## LOC_Os03g17310 – P-type Ca(2+) transporter in Oryza sativa

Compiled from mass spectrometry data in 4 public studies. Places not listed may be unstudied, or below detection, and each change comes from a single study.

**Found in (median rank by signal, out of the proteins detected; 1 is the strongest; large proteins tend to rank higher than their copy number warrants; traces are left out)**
  cultured cells	#290 of 1900 (1 study)
  anther	#340 of 1700 (1 study)
  leaf (Oryza sativa with Magnaporthe oryzae)	#540 of 2300 (1 study)
  leaf	#1900 of 6600 (2 studies, 830 to 2900)